# Proximity partners of the Zika virus envelope protein in human HEK293 cells (BioID)

The Zika virus envelope (E) protein was fused to the promiscuous biotin ligase BirA, at either end, and expressed on induction in T-REx HEK293 cells. Proteins that came near the fusion were biotinylated in living cells and captured on streptavidin. These captures were compared with negative-control BioID samples. E is the main structural glycoprotein of the virion and is anchored in the endoplasmic reticulum membrane after the viral polyprotein is cleaved.

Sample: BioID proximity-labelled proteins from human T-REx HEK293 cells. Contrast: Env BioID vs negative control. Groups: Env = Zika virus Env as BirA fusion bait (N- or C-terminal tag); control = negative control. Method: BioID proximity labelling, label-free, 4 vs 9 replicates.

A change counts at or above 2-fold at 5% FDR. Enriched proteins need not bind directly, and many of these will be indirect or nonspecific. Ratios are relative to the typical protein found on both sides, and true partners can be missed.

Of 9313 proteins compared, 181 were enriched.

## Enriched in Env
gene	accession	description	organism	fold	same direction in
LMAN1	P49257	Protein ERGIC-53	Homo sapiens	60×	4/4
BAG6	P46379	Large proline-rich protein BAG6	Homo sapiens	34×	4/4
SPCS2	Q15005	Signal peptidase complex subunit 2	Homo sapiens	28×	4/4
BAG5	Q9UL15	BAG family molecular chaperone regulator 5	Homo sapiens	24×	4/4
PDIA4	P13667	Protein disulfide-isomerase A4	Homo sapiens	22×	4/4
NDC1	Q9BTX1	Nucleoporin NDC1	Homo sapiens	21×	4/4
SSR1	P43307	Translocon-associated protein subunit alpha	Homo sapiens	21×	4/4
BAG2	O95816	BAG family molecular chaperone regulator 2	Homo sapiens	21×	4/4
XP_003960484.1	XP_003960484.1	sphingomyelin phosphodiesterase 3	Homo sapiens	19×	4/4
ATP6AP2	O75787	Renin receptor	Homo sapiens	18×	4/4
STT3B	Q8TCJ2	Dolichyl-diphosphooligosaccharide--protein glycosyltransferase subunit STT3B	Homo sapiens	18×	4/4
SPCS3	P61009	Signal peptidase complex subunit 3	Homo sapiens	18×	4/4
DBT	P11182	Lipoamide acyltransferase component of branched-chain alpha-keto acid dehydrogenase complex, mitochondrial	Homo sapiens	17×	4/4
ISOC2	Q96AB3	Isochorismatase domain-containing protein 2	Homo sapiens	17×	4/4
ATP6AP1	Q15904	V-type proton ATPase subunit S1	Homo sapiens	17×	4/4
PDIA3	P30101	Protein disulfide-isomerase A3	Homo sapiens	16×	4/4
CLCN6	P51797	H(+)/Cl(-) exchange transporter 6	Homo sapiens	15×	4/4
HSPA2	P54652	Heat shock-related 70 kDa protein 2	Homo sapiens	15×	4/4
MAGT1	Q9H0U3	Dolichyl-diphosphooligosaccharide--protein glycosyltransferase subunit MAGT1	Homo sapiens	14×	4/4
VMA21	Q3ZAQ7	Vacuolar ATPase assembly integral membrane protein VMA21	Homo sapiens	14×	4/4
ARL6IP5	O75915	PRA1 family protein 3	Homo sapiens	13×	4/4
CISD2	Q8N5K1	CDGSH iron-sulfur domain-containing protein 2	Homo sapiens	13×	4/4
CCDC47	Q96A33	PAT complex subunit CCDC47	Homo sapiens	13×	4/4
VPS13D	Q5THJ4	Intermembrane lipid transfer protein VPS13D	Homo sapiens	13×	4/4
ERLIN2	O94905	Erlin-2	Homo sapiens	12×	4/4
SEC11A	P67812	Signal peptidase complex catalytic subunit SEC11A	Homo sapiens	12×	4/4
FAF2	Q96CS3	FAS-associated factor 2	Homo sapiens	12×	4/4
SOAT1	P35610	Sterol O-acyltransferase 1	Homo sapiens	12×	4/4
SPCS1	Q9Y6A9	Signal peptidase complex subunit 1	Homo sapiens	11×	4/4
UTY	O14607	Histone demethylase UTY	Homo sapiens	11×	4/4
MCCC1	Q96RQ3	Methylcrotonoyl-CoA carboxylase subunit alpha, mitochondrial	Homo sapiens	11×	4/4
VWA3A	A6NCI4	von Willebrand factor A domain-containing protein 3A	Homo sapiens	11×	4/4
OAT	P04181	Ornithine aminotransferase, mitochondrial	Homo sapiens	10×	4/4
EMC1	Q8N766	ER membrane protein complex subunit 1	Homo sapiens	10×	4/4
EMC2	Q15006	ER membrane protein complex subunit 2	Homo sapiens	10×	4/4
HMOX2	P30519	Heme oxygenase 2	Homo sapiens	10×	4/4
GPR89A	B7ZAQ6	Golgi pH regulator A	Homo sapiens	10×	4/4
HSP90B1	P14625	Endoplasmin	Homo sapiens	10×	4/4
ATOSA	Q32MH5	Atos homolog protein A	Homo sapiens	10×	4/4
CLTC	Q00610	Clathrin heavy chain 1	Homo sapiens	10×	4/4
ATP5MG	O75964	ATP synthase F(0) complex subunit g, mitochondrial	Homo sapiens	10×	4/4
DOLPP1	Q86YN1	Dolichyldiphosphatase 1	Homo sapiens	10×	4/4
CCDC127	Q96BQ5	Coiled-coil domain-containing protein 127	Homo sapiens	9.9×	4/4
ACP3	P15309	Prostatic acid phosphatase	Homo sapiens	9.8×	4/4
ATAD1	Q8NBU5	Outer mitochondrial transmembrane helix translocase	Homo sapiens	9.7×	4/4
UTP15	Q8TED0	U3 small nucleolar RNA-associated protein 15 homolog	Homo sapiens	9.5×	4/4
OAS3	Q9Y6K5	2'-5'-oligoadenylate synthase 3	Homo sapiens	9.4×	4/4
HPRT1	P00492	Hypoxanthine-guanine phosphoribosyltransferase	Homo sapiens	9.3×	4/4
MCCC2	Q9HCC0	Methylcrotonoyl-CoA carboxylase beta chain, mitochondrial	Homo sapiens	9.1×	4/4
PCCA	P05165	Propionyl-CoA carboxylase alpha chain, mitochondrial	Homo sapiens	8.9×	4/4
GFRA4	Q9GZZ7	GDNF family receptor alpha-4	Homo sapiens	8.9×	4/4
GPAT3	Q53EU6	Glycerol-3-phosphate acyltransferase 3	Homo sapiens	8.9×	4/4
LNPK	Q9C0E8	Endoplasmic reticulum junction formation protein lunapark	Homo sapiens	8.9×	4/4
SLC30A5	Q8TAD4	Proton-coupled zinc antiporter SLC30A5	Homo sapiens	8.7×	4/4
TOP3A	Q13472	DNA topoisomerase 3-alpha	Homo sapiens	8.7×	4/4
POR	P16435	NADPH--cytochrome P450 reductase	Homo sapiens	8.5×	4/4
ERLIN1	O75477	Erlin-1	Homo sapiens	8.5×	4/4
PCCB	P05166	Propionyl-CoA carboxylase beta chain, mitochondrial	Homo sapiens	8.4×	4/4
DGKE	P52429	Diacylglycerol kinase epsilon	Homo sapiens	8.4×	4/4
CSTB	P04080	Cystatin-B	Homo sapiens	8.3×	4/4
PRDX3	P30048	Thioredoxin-dependent peroxide reductase, mitochondrial	Homo sapiens	8.2×	4/4
CALR	P27797	Calreticulin	Homo sapiens	8.2×	4/4
ACSL3	O95573	Fatty acid CoA ligase Acsl3	Homo sapiens	8.2×	4/4
ACACA	Q13085	Acetyl-CoA carboxylase 1	Homo sapiens	8.2×	4/4
VEZT	Q9HBM0	Vezatin	Homo sapiens	8.1×	4/4
MYH10	P35580	Myosin-10	Homo sapiens	8×	4/4
HM13	Q8TCT9	Signal peptide peptidase	Homo sapiens	8×	4/4
SAR1B	Q9Y6B6	Small COPII coat GTPase SAR1B	Homo sapiens	8×	4/4
EFCAB14	O75071	EF-hand calcium-binding domain-containing protein 14	Homo sapiens	8×	4/4
MYO18B	Q8IUG5	Unconventional myosin-XVIIIb	Homo sapiens	7.9×	4/4
LRRC8D	Q7L1W4	Volume-regulated anion channel subunit LRRC8D	Homo sapiens	7.8×	4/4
RAB29	O14966	Ras-related protein Rab-7L1	Homo sapiens	7.8×	4/4
HADHA	P40939	Trifunctional enzyme subunit alpha, mitochondrial	Homo sapiens	7.7×	4/4
UBXN4	Q92575	UBX domain-containing protein 4	Homo sapiens	7.7×	4/4
CDKAL1	Q5VV42	Threonylcarbamoyladenosine tRNA methylthiotransferase	Homo sapiens	7.6×	4/4
P03246	P03246	E1B protein, small T-antigen	Human adenovirus C serotype 5	7.5×	4/4
VMA22	Q96NT0	Vacuolar ATPase assembly protein VMA22	Homo sapiens	7.4×	4/4
CYP51A1	Q16850	Lanosterol 14-alpha demethylase	Homo sapiens	7.4×	4/4
ZNF713	Q8N859	Zinc finger protein 713	Homo sapiens	7.4×	4/4
TPM1	P09493	Tropomyosin alpha-1 chain	Homo sapiens	7.3×	4/4
SLC33A1	O00400	Acetyl-coenzyme A transporter 1	Homo sapiens	7.3×	4/4
EPC1	Q9H2F5	Enhancer of polycomb homolog 1	Homo sapiens	7.2×	4/4
UBR4	Q5T4S7	E3 ubiquitin-protein ligase UBR4	Homo sapiens	7.1×	4/4
CANX	P27824	Calnexin	Homo sapiens	7×	4/4
KTN1	Q86UP2	Kinectin	Homo sapiens	6.8×	4/4
HSPA4L	O95757	Heat shock 70 kDa protein 4L	Homo sapiens	6.7×	4/4
RAB35	Q15286	Ras-related protein Rab-35	Homo sapiens	6.7×	4/4
HSPA1A	P0DMV8	Heat shock 70 kDa protein 1A	Homo sapiens	6.7×	4/4
GSR	P00390	Glutathione reductase, mitochondrial	Homo sapiens	6.7×	4/4
TXNDC5	Q8NBS9	Thioredoxin domain-containing protein 5	Homo sapiens	6.6×	4/4
HSPBP1	Q9NZL4	Hsp70-binding protein 1	Homo sapiens	6.6×	4/4
GET4	Q7L5D6	Golgi to ER traffic protein 4 homolog	Homo sapiens	6.6×	4/4
STX18	Q9P2W9	Syntaxin-18	Homo sapiens	6.5×	4/4
HAS1	Q92839	Hyaluronan synthase 1	Homo sapiens	6.5×	4/4
RPS27A	P62979	Ubiquitin-ribosomal protein eS31 fusion protein	Homo sapiens	6.5×	4/4
PPIB	P23284	Peptidyl-prolyl cis-trans isomerase B	Homo sapiens	6.4×	4/4
MIA3	Q5JRA6	Transport and Golgi organization protein 1 homolog	Homo sapiens	6.3×	4/4
RPL18A	Q02543	Large ribosomal subunit protein eL20	Homo sapiens	6.3×	4/4
ANKRD42	Q8N9B4	Ankyrin repeat domain-containing protein 42	Homo sapiens	6.2×	4/4
P4HB	P07237	Protein disulfide-isomerase	Homo sapiens	6.2×	4/4
AAAS	Q9NRG9	Aladin	Homo sapiens	6.1×	4/4
EMC3	Q9P0I2	ER membrane protein complex subunit 3	Homo sapiens	6.1×	4/4
KCNJ13	O60928	Inward rectifier potassium channel 13	Homo sapiens	6.1×	4/4
DDOST	P39656	Dolichyl-diphosphooligosaccharide--protein glycosyltransferase 48 kDa subunit	Homo sapiens	6×	4/4
PSMD13	Q9UNM6	26S proteasome non-ATPase regulatory subunit 13	Homo sapiens	6×	4/4
FKBP8	Q14318	Peptidyl-prolyl cis-trans isomerase FKBP8	Homo sapiens	6×	4/4
EMC8	O43402	ER membrane protein complex subunit 8	Homo sapiens	6×	4/4
TNRC6C	Q9HCJ0	Trinucleotide repeat-containing gene 6C protein	Homo sapiens	5.9×	4/4
RECQL5	O94762	ATP-dependent DNA helicase Q5	Homo sapiens	5.9×	4/4
RPN1	P04843	Dolichyl-diphosphooligosaccharide--protein glycosyltransferase subunit 1	Homo sapiens	5.9×	4/4
ALDH3A2	P51648	Aldehyde dehydrogenase family 3 member A2	Homo sapiens	5.8×	4/4
ATP5PO	P48047	ATP synthase peripheral stalk subunit OSCP, mitochondrial	Homo sapiens	5.8×	4/4
RAB3B	P20337	Ras-related protein Rab-3B	Homo sapiens	5.8×	4/4
ACAT1	P24752	Acetyl-CoA acetyltransferase, mitochondrial	Homo sapiens	5.8×	4/4
DYNC1H1	Q14204	Cytoplasmic dynein 1 heavy chain 1	Homo sapiens	5.8×	4/4
PTRH2	Q9Y3E5	Peptidyl-tRNA hydrolase 2, mitochondrial	Homo sapiens	5.7×	4/4
HYOU1	Q9Y4L1	Hypoxia up-regulated protein 1	Homo sapiens	5.6×	4/4
CKAP4	Q07065	Cytoskeleton-associated protein 4	Homo sapiens	5.6×	4/4
SNAP47	Q5SQN1	Synaptosomal-associated protein 47	Homo sapiens	5.6×	4/4
ST13	P50502	Hsc70-interacting protein	Homo sapiens	5.5×	4/4
PDIA6	Q15084	Protein disulfide-isomerase A6	Homo sapiens	5.5×	4/4
ILVBL	A1L0T0	2-hydroxyacyl-CoA lyase 2	Homo sapiens	5.4×	4/4
RPL32	P62910	Large ribosomal subunit protein eL32	Homo sapiens	5.3×	4/4
IMMT	Q16891	MICOS complex subunit MIC60	Homo sapiens	5.3×	4/4
TOR1AIP1	Q5JTV8	Torsin-1A-interacting protein 1	Homo sapiens	5.3×	4/4
TMCO1	Q9UM00	Calcium load-activated calcium channel	Homo sapiens	5.3×	4/4
TCF24	Q7RTU0	Transcription factor 24	Homo sapiens	5.2×	4/4
SMN1	Q16637	Survival motor neuron protein	Homo sapiens	5.1×	4/4
DNAJA1	P31689	DnaJ homolog subfamily A member 1	Homo sapiens	5.1×	4/4
KIAA0586	Q9BVV6	Protein TALPID3	Homo sapiens	5×	4/4
DNAJC7	Q99615	DnaJ homolog subfamily C member 7	Homo sapiens	5×	4/4
AIP	O00170	AH receptor-interacting protein	Homo sapiens	5×	4/4
TUBB2B	Q9BVA1	Tubulin beta-2B chain	Homo sapiens	4.9×	4/4
MTPN	P58546	Myotrophin	Homo sapiens	4.9×	4/4
TMTC4	Q5T4D3	Protein O-mannosyl-transferase TMTC4	Homo sapiens	4.9×	4/4
SRP9	P49458	Signal recognition particle 9 kDa protein	Homo sapiens	4.8×	4/4
SEC22B	O75396	Vesicle-trafficking protein SEC22b	Homo sapiens	4.8×	4/4
GANAB	Q14697	Neutral alpha-glucosidase AB	Homo sapiens	4.7×	4/4
KIF20B	Q96Q89	Kinesin-like protein KIF20B	Homo sapiens	4.7×	4/4
HUWE1	Q7Z6Z7	E3 ubiquitin-protein ligase HUWE1	Homo sapiens	4.7×	4/4
PRPS1	P60891	Ribose-phosphate pyrophosphokinase 1	Homo sapiens	4.5×	4/4
TRIT1	Q9H3H1	tRNA dimethylallyltransferase	Homo sapiens	4.5×	4/4
CLCC1	Q96S66	Chloride channel CLIC-like protein 1	Homo sapiens	4.4×	4/4
STIM1	Q13586	Stromal interaction molecule 1	Homo sapiens	4.4×	4/4
PGRMC2	O15173	Membrane-associated progesterone receptor component 2	Homo sapiens	4.4×	4/4
TMEM209	Q96SK2	Transmembrane protein 209	Homo sapiens	4.3×	4/4
DARS2	Q6PI48	Aspartate--tRNA ligase, mitochondrial	Homo sapiens	4.3×	4/4
HSPA8	P11142	Heat shock cognate 71 kDa protein	Homo sapiens	4.1×	4/4
YKT6	O15498	Synaptobrevin homolog YKT6	Homo sapiens	4.1×	4/4
PSMC1	P62191	26S proteasome regulatory subunit 4	Homo sapiens	4×	4/4
DNAJC11	Q9NVH1	DnaJ homolog subfamily C member 11	Homo sapiens	4×	4/4
ITIH5	Q86UX2	Inter-alpha-trypsin inhibitor heavy chain H5	Homo sapiens	4×	4/4
RPN2	P04844	Dolichyl-diphosphooligosaccharide--protein glycosyltransferase subunit 2	Homo sapiens	4×	4/4
NDUFA9	Q16795	NADH dehydrogenase [ubiquinone] 1 alpha subcomplex subunit 9, mitochondrial	Homo sapiens	3.9×	4/4
DNAJA3	Q96EY1	DnaJ homolog subfamily A member 3, mitochondrial	Homo sapiens	3.8×	4/4
ACOT7	O00154	Cytosolic acyl coenzyme A thioester hydrolase	Homo sapiens	3.8×	4/4
DNAJB6/DNAJB8/DNAJB2	O75190	DnaJ homolog subfamily B member 6	Homo sapiens	3.8×	4/4
SRPRA	P08240	Signal recognition particle receptor subunit alpha	Homo sapiens	3.7×	4/4
MSH5	O43196	MutS protein homolog 5	Homo sapiens	3.6×	4/4
STIP1	P31948	Stress-induced-phosphoprotein 1	Homo sapiens	3.6×	4/4
PPIA	P62937	Peptidyl-prolyl cis-trans isomerase A	Homo sapiens	3.5×	4/4
RPS11	P62280	Small ribosomal subunit protein uS17	Homo sapiens	3.4×	4/4
RHBDD2	Q6NTF9	Rhomboid domain-containing protein 2	Homo sapiens	3.3×	4/4
UCHL1	P09936	Ubiquitin carboxyl-terminal hydrolase isozyme L1	Homo sapiens	3.3×	4/4
SAR1A	Q9NR31	Small COPII coat GTPase SAR1A	Homo sapiens	3.3×	4/4
SLC25A5	P05141	ADP/ATP translocase 2	Homo sapiens	3.2×	4/4
LPCAT1	Q8NF37	Lysophosphatidylcholine acyltransferase 1	Homo sapiens	3.1×	4/4
PRKDC	P78527	DNA-dependent protein kinase catalytic subunit	Homo sapiens	3×	4/4
DDX47	Q9H0S4	Probable ATP-dependent RNA helicase DDX47	Homo sapiens	3×	4/4
HSPA9	P38646	Stress-70 protein, mitochondrial	Homo sapiens	3×	4/4
ESYT1	Q9BSJ8	Extended synaptotagmin-1	Homo sapiens	2.8×	4/4
PTBP1	P26599	Polypyrimidine tract-binding protein 1	Homo sapiens	2.7×	4/4
HSP90AB1	P08238	Heat shock protein HSP 90-beta	Homo sapiens	2.6×	4/4
HSPA5	P11021	Endoplasmic reticulum chaperone BiP	Homo sapiens	2.6×	4/4
PRDX2	P32119	Peroxiredoxin-2	Homo sapiens	2.6×	4/4
LBR	Q14739	Delta(14)-sterol reductase LBR	Homo sapiens	2.5×	4/4
PHB1	P35232	Prohibitin 1	Homo sapiens	2.4×	4/4
PHGDH	O43175	D-3-phosphoglycerate dehydrogenase	Homo sapiens	2.4×	4/4
VAPB	O95292	Vesicle-associated membrane protein-associated protein B/C	Homo sapiens	2.2×	4/4

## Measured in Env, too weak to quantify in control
gene	protein id	protein	replicates detected
BNIP1	Q12981	Vesicle transport protein SEC20	3/4
VMA12	Q8N511	Vacuolar ATPase assembly protein VMA12	4/4

The enriched proteins are mostly residents of the ER and early secretory pathway. They include the signal peptidase subunits SPCS2, SPCS3 and SEC11A, translocon and oligosaccharyltransferase components (SSR1, STT3B, MAGT1), the ER-Golgi cargo receptor LMAN1, and the V-ATPase assembly factors ATP6AP1, ATP6AP2 and VMA21. Cellular signal peptidase is known to cut the flavivirus polyprotein at the junctions flanking E. Other ER-anchored Zika proteins label many of the same neighbours, so much of this list reflects where E sits rather than contacts unique to it.